## PP_4154 (Class 3 aminotransferase) in Pseudomonas putida

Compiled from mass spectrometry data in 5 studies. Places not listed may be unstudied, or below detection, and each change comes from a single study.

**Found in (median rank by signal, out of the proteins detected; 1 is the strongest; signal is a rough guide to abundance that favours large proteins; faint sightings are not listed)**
• cultured cells: #1300 of 2600 (5 studies, 1200 to 1700)

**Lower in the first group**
• Pseudomonas putida KT2440 strain HGL0496 cultured in M9 glucose medium; isoprenol vs no isoprenol: 4.7× (n=3)
• Pseudomonas putida KT2440 strain HGL0638 cultured in M9 glucose medium; isoprenol vs no isoprenol: 2.6× (n=3)
• Pseudomonas putida KT2440 strain HGL0640 cultured in M9 glucose medium; isoprenol vs no isoprenol: 2.4× (n=3)